== Toxoplasma gondii TGGT1_208530 nicotinate phosphoribosyltransferase ==

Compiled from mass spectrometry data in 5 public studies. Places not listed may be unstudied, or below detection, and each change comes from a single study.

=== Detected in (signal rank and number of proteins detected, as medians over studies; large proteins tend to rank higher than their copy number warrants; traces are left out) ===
  tachyzoites; rank 670 of 4400 (3 studies, 630 to 800)
  cultured cells; rank 690 of 2600 (1 study)

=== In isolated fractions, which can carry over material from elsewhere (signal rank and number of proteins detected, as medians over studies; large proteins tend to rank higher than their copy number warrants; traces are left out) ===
  tachyzoites, vesicle-depleted supernatant; rank 58 of 510 (1 study)